Glycine max LOC100779679, Enoyl-ACP reductase

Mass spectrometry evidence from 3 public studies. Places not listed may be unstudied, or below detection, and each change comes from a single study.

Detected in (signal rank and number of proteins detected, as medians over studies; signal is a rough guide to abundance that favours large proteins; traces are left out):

- tempeh (microbial community with Glycine max): no. 280 of 1100 (1 study)
- leaf: no. 610 of 1900 (1 study)
- tofu: no. 570 of 1300 (1 study)
- miso (microbial community with Glycine max): no. 570 of 1200 (1 study)
- root: no. 3400 of 5500 (1 study)

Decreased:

- roots including hypocotyl of 4-day-old soybean seedlings, cultivar Enrei; flooding (2 days) vs non-flooded, in wild type: quantified only in WT control (n=3)